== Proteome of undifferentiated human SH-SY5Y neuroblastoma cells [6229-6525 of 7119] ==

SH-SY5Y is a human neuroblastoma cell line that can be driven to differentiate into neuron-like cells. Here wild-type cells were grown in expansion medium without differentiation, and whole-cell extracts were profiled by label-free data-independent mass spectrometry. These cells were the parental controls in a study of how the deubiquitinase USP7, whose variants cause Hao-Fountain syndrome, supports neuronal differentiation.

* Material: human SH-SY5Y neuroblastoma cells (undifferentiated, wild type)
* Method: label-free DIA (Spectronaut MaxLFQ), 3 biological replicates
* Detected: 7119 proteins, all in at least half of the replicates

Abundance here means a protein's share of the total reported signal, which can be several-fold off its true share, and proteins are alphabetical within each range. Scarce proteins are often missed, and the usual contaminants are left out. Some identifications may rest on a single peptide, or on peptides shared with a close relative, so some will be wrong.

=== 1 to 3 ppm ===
{"gene": "ACAD10", "protein": "Acyl-CoA dehydrogenase family member 10"}
{"gene": "ACD", "protein": "Adrenocortical dysplasia protein homolog"}
{"gene": "ACE", "protein": "Angiotensin-converting enzyme"}
{"gene": "ADCK1", "protein": "AarF domain-containing protein kinase 1"}
{"gene": "AFG1L", "protein": "AFG1-like ATPase"}
{"gene": "AGAP1", "protein": "Arf-GAP with GTPase, ANK repeat and PH domain-containing protein 1"}
{"gene": "AGFG2", "protein": "Arf-GAP domain and FG repeat-containing protein 2"}
{"gene": "AJUBA", "protein": "LIM domain-containing protein ajuba"}
{"gene": "AKR1C1", "protein": "Aldo-keto reductase family 1 member C1"}
{"gene": "ALAS2", "protein": "Isoform of P22557, 5-aminolevulinate synthase, erythroid-specific, mitochondrial"}
{"gene": "ALDH1L2", "protein": "Mitochondrial 10-formyltetrahydrofolate dehydrogenase"}
{"gene": "ALG6", "protein": "Dolichyl pyrophosphate Man9GlcNAc2 alpha-1,3-glucosyltransferase"}
{"gene": "ALKBH1", "protein": "Isoform of Q13686, Nucleic acid dioxygenase ALKBH1"}
{"gene": "AP4M1", "protein": "AP-4 complex subunit mu-1"}
{"gene": "APOL2", "protein": "Apolipoprotein L2"}
{"gene": "ARHGAP31", "protein": "Rho GTPase-activating protein 31"}
{"gene": "ARHGAP42", "protein": "Rho GTPase-activating protein 42"}
{"gene": "ARMH3", "protein": "Armadillo-like helical domain-containing protein 3"}
{"gene": "ARNT", "protein": "Aryl hydrocarbon receptor nuclear translocator"}
{"gene": "ASAP3", "protein": "Arf-GAP with SH3 domain, ANK repeat and PH domain-containing protein 3"}
{"gene": "BBS9", "protein": "Protein PTHB1"}
{"gene": "BICRA", "protein": "BRD4-interacting chromatin-remodeling complex-associated protein"}
{"gene": "BORCS8", "protein": "BLOC-1-related complex subunit 8"}
{"gene": "BRPF3", "protein": "Bromodomain and PHD finger-containing protein 3"}
{"gene": "BRWD1", "protein": "Bromodomain and WD repeat-containing protein 1"}
{"gene": "BTN3A3/BTN3A1/BTN3A2", "protein": "Butyrophilin subfamily 3 member A3"}
{"gene": "C19orf53", "protein": "Leydig cell tumor 10 kDa protein homolog"}
{"gene": "C1GALT1", "protein": "Glycoprotein-N-acetylgalactosamine 3-beta-galactosyltransferase 1"}
{"gene": "C1orf174", "protein": "UPF0688 protein C1orf174"}
{"gene": "C2CD2L", "protein": "Phospholipid transfer protein C2CD2L"}
{"gene": "C2orf72", "protein": "Uncharacterized protein C2orf72"}
{"gene": "C9orf40", "protein": "Uncharacterized protein C9orf40"}
{"gene": "CANT1", "protein": "Soluble calcium-activated nucleotidase 1"}
{"gene": "CASP9", "protein": "Caspase-9"}
{"gene": "CCDC106", "protein": "Coiled-coil domain-containing protein 106"}
{"gene": "CCDC9B", "protein": "Coiled-coil domain-containing protein 9B"}
{"gene": "CCPG1", "protein": "Cell cycle progression protein 1"}
{"gene": "CDK16", "protein": "Cyclin-dependent kinase 16"}
{"gene": "CENPL", "protein": "Centromere protein L"}
{"gene": "CEP192", "protein": "Centrosomal protein of 192 kDa"}
{"gene": "CEP76", "protein": "Centrosomal protein of 76 kDa"}
{"gene": "CHD6", "protein": "Chromodomain-helicase-DNA-binding protein 6"}
{"gene": "CHKA", "protein": "Choline kinase alpha"}
{"gene": "CHSY1", "protein": "Chondroitin sulfate synthase 1"}
{"gene": "CINP", "protein": "Cyclin-dependent kinase 2-interacting protein"}
{"gene": "CKAP2L", "protein": "Cytoskeleton-associated protein 2-like"}
{"gene": "COL6A2", "protein": "Collagen alpha-2(VI) chain"}
{"gene": "COQ7", "protein": "NADPH-dependent 3-demethoxyubiquinone 3-hydroxylase, mitochondrial"}
{"gene": "CORO2A", "protein": "Coronin-2A"}
{"gene": "CPE", "protein": "Carboxypeptidase E"}
{"gene": "CPLX1", "protein": "Complexin-1"}
{"gene": "CRADD", "protein": "Death domain-containing protein CRADD"}
{"gene": "CRELD1", "protein": "Protein disulfide isomerase CRELD1"}
{"gene": "CSGALNACT2", "protein": "Chondroitin sulfate N-acetylgalactosaminyltransferase 2"}
{"gene": "CST3", "protein": "Cystatin-C"}
{"gene": "CTNNBIP1", "protein": "Beta-catenin-interacting protein 1"}
{"gene": "CTU2", "protein": "Cytoplasmic tRNA 2-thiolation protein 2"}
{"gene": "CWF19L2", "protein": "CWF19-like protein 2"}
{"gene": "CYBA", "protein": "Cytochrome b-245 light chain"}
{"gene": "CYP2U1", "protein": "Cytochrome P450 2U1"}
{"gene": "DAPK3", "protein": "Death-associated protein kinase 3"}
{"gene": "DBNDD1", "protein": "Dysbindin domain-containing protein 1"}
{"gene": "DCAF11", "protein": "DDB1- and CUL4-associated factor 11"}
{"gene": "DCAF5", "protein": "DDB1- and CUL4-associated factor 5"}
{"gene": "DCP2", "protein": "m7GpppN-mRNA hydrolase"}
{"gene": "DEGS1", "protein": "Sphingolipid delta(4)-desaturase DES1"}
{"gene": "DGKE", "protein": "Diacylglycerol kinase epsilon"}
{"gene": "DGKZ", "protein": "Diacylglycerol kinase zeta"}
{"gene": "DHRS1", "protein": "Dehydrogenase/reductase SDR family member 1"}
{"gene": "DIP2C", "protein": "Disco-interacting protein 2 homolog C"}
{"gene": "DLG5", "protein": "Disks large homolog 5"}
{"gene": "DNAL4", "protein": "Dynein axonemal light chain 4"}
{"gene": "DROSHA", "protein": "Ribonuclease 3"}
{"gene": "DSCC1", "protein": "Sister chromatid cohesion protein DCC1"}
{"gene": "DYNC2I1", "protein": "Cytoplasmic dynein 2 intermediate chain 1"}
{"gene": "ECHDC3", "protein": "Enoyl-CoA hydratase domain-containing protein 3, mitochondrial"}
{"gene": "EEF1AKMT2", "protein": "EEF1A lysine methyltransferase 2"}
{"gene": "ELF1", "protein": "ETS-related transcription factor Elf-1"}
{"gene": "ENGASE", "protein": "Cytosolic endo-beta-N-acetylglucosaminidase"}
{"gene": "EP400P1", "protein": "Putative EP400-like protein"}
{"gene": "EPC1", "protein": "Enhancer of polycomb homolog 1"}
{"gene": "ERCC5", "protein": "DNA excision repair protein ERCC-5"}
{"gene": "ETV3", "protein": "ETS translocation variant 3"}
{"gene": "EXOG", "protein": "Nuclease EXOG, mitochondrial"}
{"gene": "FBXO2", "protein": "F-box only protein 2"}
{"gene": "FBXO28", "protein": "F-box only protein 28"}
{"gene": "FHIP1B", "protein": "FHF complex subunit HOOK-interacting protein 1B"}
{"gene": "FHIT", "protein": "Bis(5'-adenosyl)-triphosphatase"}
{"gene": "FHOD3", "protein": "FH1/FH2 domain-containing protein 3"}
{"gene": "FIRRM", "protein": "FIGNL1-interacting regulator of recombination and mitosis"}
{"gene": "FPGS", "protein": "Folylpolyglutamate synthase, mitochondrial"}
{"gene": "GAL", "protein": "Galanin peptides"}
{"gene": "GALNT13", "protein": "Polypeptide N-acetylgalactosaminyltransferase 13"}
{"gene": "GARIN6", "protein": "Golgi-associated RAB2 interactor protein 6"}
{"gene": "GBP4", "protein": "Guanylate-binding protein 4"}
{"gene": "GPR107", "protein": "Protein GPR107"}
{"gene": "GRK3", "protein": "G protein-coupled receptor kinase 3"}
{"gene": "GTPBP2", "protein": "GTP-binding protein 2"}
{"gene": "HELZ2", "protein": "3'-5' exoribonuclease HELZ2"}
{"gene": "HMGN5", "protein": "High mobility group nucleosome-binding domain-containing protein 5"}
{"gene": "HSCB", "protein": "Iron-sulfur cluster co-chaperone protein HscB"}
{"gene": "HUS1", "protein": "Checkpoint protein HUS1"}
{"gene": "IFITM2", "protein": "Interferon-induced transmembrane protein 2"}
{"gene": "IFRD1", "protein": "Interferon-related developmental regulator 1"}
{"gene": "IFT46", "protein": "Intraflagellar transport protein 46 homolog"}
{"gene": "ILRUN", "protein": "Protein ILRUN"}
{"gene": "IRAK4", "protein": "Interleukin-1 receptor-associated kinase 4"}
{"gene": "IREB2", "protein": "Iron-responsive element-binding protein 2"}
{"gene": "IRF2", "protein": "Interferon regulatory factor 2"}
{"gene": "ISCU", "protein": "Iron-sulfur cluster assembly enzyme ISCU"}
{"gene": "ITGB5", "protein": "Integrin beta-5"}
{"gene": "ITPR3", "protein": "Inositol 1,4,5-trisphosphate-gated calcium channel ITPR3"}
{"gene": "ITSN2", "protein": "Intersectin-2"}
{"gene": "JMJD1C", "protein": "Probable JmjC domain-containing histone demethylation protein 2C"}
{"gene": "JMJD7", "protein": "Bifunctional peptidase and (3S)-lysyl hydroxylase JMJD7"}
{"gene": "JMY", "protein": "Junction-mediating and -regulatory protein"}
{"gene": "KALRN", "protein": "Kalirin"}
{"gene": "KCTD5", "protein": "BTB/POZ domain-containing protein KCTD5"}
{"gene": "KIAA1217", "protein": "Sickle tail protein homolog"}
{"gene": "KIF26A", "protein": "Kinesin-like protein KIF26A"}
{"gene": "KIF7", "protein": "Kinesin-like protein KIF7"}
{"gene": "KLHL11", "protein": "Kelch-like protein 11"}
{"gene": "KMT2B", "protein": "Histone-lysine N-methyltransferase 2B"}
{"gene": "LACTB", "protein": "Serine beta-lactamase-like protein LACTB, mitochondrial"}
{"gene": "LARP1B", "protein": "La-related protein 1B"}
{"gene": "LBH", "protein": "Isoform of Q53QV2, Protein LBH"}
{"gene": "LMBRD2", "protein": "G-protein coupled receptor-associated protein LMBRD2"}
{"gene": "LMTK2", "protein": "Serine/threonine-protein kinase LMTK2"}
{"gene": "LRRC24", "protein": "Leucine-rich repeat-containing protein 24"}
{"gene": "MAN2A1", "protein": "Alpha-mannosidase 2"}
{"gene": "MAP4K2", "protein": "Mitogen-activated protein kinase kinase kinase kinase 2"}
{"gene": "MAPKAPK2", "protein": "MAP kinase-activated protein kinase 2"}
{"gene": "MARF1", "protein": "Meiosis regulator and mRNA stability factor 1"}
{"gene": "MB21D2", "protein": "Nucleotidyltransferase MB21D2"}
{"gene": "MED21", "protein": "Mediator of RNA polymerase II transcription subunit 21"}
{"gene": "MED28", "protein": "Mediator of RNA polymerase II transcription subunit 28"}
{"gene": "MED31", "protein": "Mediator of RNA polymerase II transcription subunit 31"}
{"gene": "MELK", "protein": "Maternal embryonic leucine zipper kinase"}
{"gene": "MEMO1", "protein": "Protein MEMO1"}
{"gene": "MITD1", "protein": "MIT domain-containing protein 1"}
{"gene": "MKLN1", "protein": "Muskelin"}
{"gene": "MMP16", "protein": "Matrix metalloproteinase-16"}
{"gene": "MPP2", "protein": "MAGUK p55 subfamily member 2"}
{"gene": "MRPS36", "protein": "Isoform of P82909, Alpha-ketoglutarate dehydrogenase component 4"}
{"gene": "MSL2", "protein": "E3 ubiquitin-protein ligase MSL2"}
{"gene": "MSMO1", "protein": "Methylsterol monooxygenase 1"}
{"gene": "MT-CO3", "protein": "Cytochrome c oxidase subunit 3"}
{"gene": "MTIF3", "protein": "Translation initiation factor IF-3, mitochondrial"}
{"gene": "MUS81", "protein": "Structure-specific endonuclease subunit MUS81"}
{"gene": "NADSYN1", "protein": "Glutamine-dependent NAD(+) synthetase"}
{"gene": "NANOS1", "protein": "Nanos homolog 1"}
{"gene": "NAPB", "protein": "Beta-soluble NSF attachment protein"}
{"gene": "NFKBIE", "protein": "NF-kappa-B inhibitor epsilon"}
{"gene": "NID1", "protein": "Nidogen-1"}
{"gene": "NKAPD1", "protein": "Uncharacterized protein NKAPD1"}
{"gene": "NKTR", "protein": "NK-tumor recognition protein"}
{"gene": "NOL8", "protein": "Nucleolar protein 8"}
{"gene": "NPAT", "protein": "Protein NPAT"}
{"gene": "NPHP3", "protein": "Nephrocystin-3"}
{"gene": "NR2F6", "protein": "Nuclear receptor subfamily 2 group F member 6"}
{"gene": "NRDE2", "protein": "Nuclear exosome regulator NRDE2"}
{"gene": "NT5C3B", "protein": "7-methylguanosine phosphate-specific 5'-nucleotidase"}
{"gene": "OBSL1", "protein": "Obscurin-like protein 1"}
{"gene": "OCLN", "protein": "Occludin"}
{"gene": "OSBPL6", "protein": "Oxysterol-binding protein-related protein 6"}
{"gene": "OXLD1", "protein": "Oxidoreductase-like domain-containing protein 1"}
{"gene": "PAPOLG", "protein": "Poly(A) polymerase gamma"}
{"gene": "PARP4", "protein": "Protein mono-ADP-ribosyltransferase PARP4"}
{"gene": "PARP9", "protein": "Protein mono-ADP-ribosyltransferase PARP9"}
{"gene": "PBLD", "protein": "Phenazine biosynthesis-like domain-containing protein"}
{"gene": "PCMTD1", "protein": "Protein-L-isoaspartate O-methyltransferase domain-containing protein 1"}
{"gene": "PDE4DIP", "protein": "Myomegalin"}
{"gene": "PDP2", "protein": "[Pyruvate dehydrogenase [acetyl-transferring]]-phosphatase 2, mitochondrial"}
{"gene": "PEX10", "protein": "Peroxisome biogenesis factor 10"}
{"gene": "PEX12", "protein": "Peroxisome assembly protein 12"}
{"gene": "PEX13", "protein": "Peroxisomal membrane protein PEX13"}
{"gene": "PFKFB2", "protein": "6-phosphofructo-2-kinase/fructose-2,6-bisphosphatase 2"}
{"gene": "PITPNM1", "protein": "Membrane-associated phosphatidylinositol transfer protein 1"}
{"gene": "PKIG", "protein": "cAMP-dependent protein kinase inhibitor gamma"}
{"gene": "PKMYT1", "protein": "Membrane-associated tyrosine- and threonine-specific cdc2-inhibitory kinase"}
{"gene": "PLCD1", "protein": "1-phosphatidylinositol 4,5-bisphosphate phosphodiesterase delta-1"}
{"gene": "PLPP2", "protein": "Phospholipid phosphatase 2"}
{"gene": "PLXNA4", "protein": "Plexin-A4"}
{"gene": "PODXL2", "protein": "Podocalyxin-like protein 2"}
{"gene": "PPM1E", "protein": "Protein phosphatase 1E"}
{"gene": "PPP1R35", "protein": "Protein phosphatase 1 regulatory subunit 35"}
{"gene": "PRPF40B", "protein": "Pre-mRNA-processing factor 40 homolog B"}
{"gene": "PRR14", "protein": "Proline-rich protein 14"}
{"gene": "PTAR1", "protein": "Protein prenyltransferase alpha subunit repeat-containing protein 1"}
{"gene": "RAB11FIP2", "protein": "Rab11 family-interacting protein 2"}
{"gene": "RAB28", "protein": "Ras-related protein Rab-28"}
{"gene": "RAB3C", "protein": "Ras-related protein Rab-3C"}
{"gene": "RAB43", "protein": "Ras-related protein Rab-43"}
{"gene": "RASA3", "protein": "Ras GTPase-activating protein 3"}
{"gene": "RGS10", "protein": "Regulator of G-protein signaling 10"}
{"gene": "RGS12", "protein": "Regulator of G-protein signaling 12"}
{"gene": "RIPK2", "protein": "Receptor-interacting serine/threonine-protein kinase 2"}
{"gene": "RMDN2", "protein": "Regulator of microtubule dynamics protein 2"}
{"gene": "RNF150", "protein": "RING finger protein 150"}
{"gene": "RNF5", "protein": "E3 ubiquitin-protein ligase RNF5"}
{"gene": "ROBO1", "protein": "Roundabout homolog 1"}
{"gene": "RPP25L", "protein": "Ribonuclease P protein subunit p25-like protein"}
{"gene": "RSAD1", "protein": "Radical S-adenosyl methionine domain-containing protein 1, mitochondrial"}
{"gene": "SCAND1", "protein": "SCAN domain-containing protein 1"}
{"gene": "SCOC", "protein": "Short coiled-coil protein"}
{"gene": "SELENOK", "protein": "Selenoprotein K"}
{"gene": "SENP6", "protein": "Sentrin-specific protease 6"}
{"gene": "SEPSECS", "protein": "O-phosphoseryl-tRNA(Sec) selenium transferase"}
{"gene": "SERINC1", "protein": "Serine incorporator 1"}
{"gene": "SH3PXD2A", "protein": "SH3 and PX domain-containing protein 2A"}
{"gene": "SHKBP1", "protein": "SH3KBP1-binding protein 1"}
{"gene": "SHROOM3", "protein": "Protein Shroom3"}
{"gene": "SIAE", "protein": "Sialate O-acetylesterase"}
{"gene": "SIGMAR1", "protein": "Sigma non-opioid intracellular receptor 1"}
{"gene": "SIKE1", "protein": "Suppressor of IKBKE 1"}
{"gene": "SIPA1L1", "protein": "Signal-induced proliferation-associated 1-like protein 1"}
{"gene": "SIPA1L2", "protein": "Signal-induced proliferation-associated 1-like protein 2"}
{"gene": "SLC20A1", "protein": "Sodium-dependent phosphate transporter 1"}
{"gene": "SLC25A52/SLC25A51", "protein": "Mitochondrial nicotinamide adenine dinucleotide transporter SLC25A52"}
{"gene": "SLC26A2", "protein": "Sulfate transporter"}
{"gene": "SLC35D2", "protein": "Nucleotide sugar transporter SLC35D2"}
{"gene": "SLC37A4", "protein": "Glucose-6-phosphate exchanger SLC37A4"}
{"gene": "SMIM7", "protein": "Small integral membrane protein 7"}
{"gene": "SMPD1", "protein": "Sphingomyelin phosphodiesterase"}
{"gene": "SNAP47", "protein": "Synaptosomal-associated protein 47"}
{"gene": "SNAPC4", "protein": "snRNA-activating protein complex subunit 4"}
{"gene": "SNX14", "protein": "Isoform of Q9Y5W7, Sorting nexin-14"}
{"gene": "SOX4", "protein": "Transcription factor SOX-4"}
{"gene": "SP4", "protein": "Transcription factor Sp4"}
{"gene": "SPG11", "protein": "Spatacsin"}
{"gene": "SPHK2", "protein": "Sphingosine kinase 2"}
{"gene": "SPRYD7", "protein": "SPRY domain-containing protein 7"}
{"gene": "SRGAP1", "protein": "SLIT-ROBO Rho GTPase-activating protein 1"}
{"gene": "SSBP4", "protein": "Single-stranded DNA-binding protein 4"}
{"gene": "SSX2IP", "protein": "Afadin- and alpha-actinin-binding protein"}
{"gene": "ST7", "protein": "Suppressor of tumorigenicity 7 protein"}
{"gene": "STK32C", "protein": "Serine/threonine-protein kinase 32C"}
{"gene": "STON1", "protein": "Stonin-1"}
{"gene": "STX3", "protein": "Syntaxin-3"}
{"gene": "SYNGR3", "protein": "Synaptogyrin-3"}
{"gene": "SYTL4", "protein": "Synaptotagmin-like protein 4"}
{"gene": "TAF1A", "protein": "TATA box-binding protein-associated factor RNA polymerase I subunit A"}
{"gene": "TANK", "protein": "TRAF family member-associated NF-kappa-B activator"}
{"gene": "TARS3", "protein": "Threonine--tRNA ligase 2, cytoplasmic"}
{"gene": "TEDC2", "protein": "Tubulin epsilon and delta complex protein 2"}
{"gene": "TFDP1", "protein": "Transcription factor Dp-1"}
{"gene": "TGIF2", "protein": "Homeobox protein TGIF2"}
{"gene": "THEMIS2", "protein": "Protein THEMIS2"}
{"gene": "TMEM132A", "protein": "Transmembrane protein 132A"}
{"gene": "TMEM161A", "protein": "Transmembrane protein 161A"}
{"gene": "TMEM179B", "protein": "Transmembrane protein 179B"}
{"gene": "TMEM181", "protein": "Transmembrane protein 181"}
{"gene": "TMEM19", "protein": "Transmembrane protein 19"}
{"gene": "TMEM237", "protein": "Transmembrane protein 237"}
{"gene": "TMEM259", "protein": "Membralin"}
{"gene": "TMEM51", "protein": "Transmembrane protein 51"}
{"gene": "TMEM94", "protein": "Transmembrane protein 94"}
{"gene": "TMTC2", "protein": "Protein O-mannosyl-transferase TMTC2"}
{"gene": "TNFAIP3", "protein": "Tumor necrosis factor alpha-induced protein 3"}
{"gene": "TOPBP1", "protein": "DNA topoisomerase 2-binding protein 1"}
{"gene": "TOR3A", "protein": "Torsin-3A"}
{"gene": "TPGS1", "protein": "Tubulin polyglutamylase complex subunit 1"}
{"gene": "TRAF3IP1", "protein": "TRAF3-interacting protein 1"}
{"gene": "TRIM16", "protein": "Tripartite motif-containing protein 16"}
{"gene": "TRIT1", "protein": "tRNA dimethylallyltransferase"}
{"gene": "TRMT61B", "protein": "tRNA (adenine(58)-N(1))-methyltransferase, mitochondrial"}
{"gene": "TRUB2", "protein": "Pseudouridylate synthase TRUB2, mitochondrial"}
{"gene": "TSEN2", "protein": "Isoform of Q8NCE0, tRNA-splicing endonuclease subunit Sen2"}
{"gene": "TTK", "protein": "Dual specificity protein kinase TTK"}
{"gene": "TUBE1", "protein": "Tubulin epsilon chain"}
{"gene": "UBE2B", "protein": "Ubiquitin-conjugating enzyme E2 B"}
{"gene": "UBE2J1", "protein": "Ubiquitin-conjugating enzyme E2 J1"}
{"gene": "USP16", "protein": "Ubiquitin carboxyl-terminal hydrolase 16"}
{"gene": "VANGL1", "protein": "Vang-like protein 1"}
{"gene": "VAT1L", "protein": "Synaptic vesicle membrane protein VAT-1 homolog-like"}
{"gene": "VPS13B", "protein": "Intermembrane lipid transfer protein VPS13B"}
{"gene": "WDCP", "protein": "WD repeat and coiled-coil-containing protein"}
{"gene": "WDFY1", "protein": "WD repeat and FYVE domain-containing protein 1"}
{"gene": "WDFY3", "protein": "WD repeat and FYVE domain-containing protein 3"}
{"gene": "WDR20", "protein": "WD repeat-containing protein 20"}
{"gene": "WEE1", "protein": "Wee1-like protein kinase"}
{"gene": "WHR1", "protein": "Winged helix repair factor 1"}
{"gene": "XPNPEP3", "protein": "Xaa-Pro aminopeptidase 3"}
{"gene": "YAF2", "protein": "YY1-associated factor 2"}
{"gene": "ZC4H2", "protein": "Zinc finger C4H2 domain-containing protein"}
{"gene": "ZCCHC10", "protein": "Zinc finger CCHC domain-containing protein 10"}
{"gene": "ZCCHC7", "protein": "Zinc finger CCHC domain-containing protein 7"}
{"gene": "ZDHHC5", "protein": "Palmitoyltransferase ZDHHC5"}
{"gene": "ZFHX3", "protein": "Zinc finger homeobox protein 3"}
{"gene": "ZMYM3", "protein": "Zinc finger MYM-type protein 3"}
{"gene": "ZNF131", "protein": "Zinc finger protein 131"}
{"gene": "ZNF512B", "protein": "Zinc finger protein 512B"}
{"gene": "ZNF574", "protein": "Zinc finger protein 574"}
{"gene": "ZNF646", "protein": "Zinc finger protein 646"}
{"gene": "ZNF800", "protein": "Zinc finger protein 800"}
{"gene": "ZNRF1", "protein": "E3 ubiquitin-protein ligase ZNRF1"}
{"gene": "ZRANB3", "protein": "DNA annealing helicase and endonuclease ZRANB3"}